**Saccharomyces cerevisiae 3-oxoacyl-[acyl-carrier-protein] synthase homolog (CEM1)**

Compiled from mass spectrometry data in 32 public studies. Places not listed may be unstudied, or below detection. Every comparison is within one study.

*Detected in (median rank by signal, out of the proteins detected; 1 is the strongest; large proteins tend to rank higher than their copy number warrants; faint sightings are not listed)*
  cultured cells [no. 1900 of 3800 (24 studies, middle half 1500 to 2500)]
  meiotic cells [no. 1600 of 2600 (1 study)]

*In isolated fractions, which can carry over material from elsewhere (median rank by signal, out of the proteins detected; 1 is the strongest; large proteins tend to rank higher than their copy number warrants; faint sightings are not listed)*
  cultured cells, mitochondria [no. 710 of 2800 (3 studies, 400 to 790)]

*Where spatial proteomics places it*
  mitochondrion [yeast cells]

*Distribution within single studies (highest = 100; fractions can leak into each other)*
  fractions of cultured cells: 3,000 g pellet 100, 1,000 g pellet 81, 6,000 g pellet 27

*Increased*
  two-compartment scale-down system with glucose gradients vs single well-mixed chemostat [glucose-limited chemostat cultures of Saccharomyces cerevisiae CEN.PK113-7D]: 1.7x (n=18)
  UPF3 deletion vs wild type [Saccharomyces cerevisiae cells]: 1.6x (n=4)
  ethanol vs glucose as carbon source, wild type [Saccharomyces cerevisiae cells]: quantified only in WT ethanol (n=4)